## PA14_61410 (3-dmu-9_3-mt domain-containing protein), Pseudomonas aeruginosa

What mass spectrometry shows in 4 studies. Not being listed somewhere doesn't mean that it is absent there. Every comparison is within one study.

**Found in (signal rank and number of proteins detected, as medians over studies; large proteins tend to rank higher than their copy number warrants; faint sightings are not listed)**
  pellicle biofilm; no. 460 of 1800 (1 study)
  cultured cells; no. 1900 of 3500 (2 studies, 1800 to 2000)

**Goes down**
  nutrient-replete growth vs 48 h nitrogen starvation [Pseudomonas aeruginosa UCBPP-PA14 cells in MOPS minimal medium]: 9.6× (n=4)
  3 h vs 1 h of growth [Pseudomonas aeruginosa PA14 liquid cultures]: 1.7× (n=4)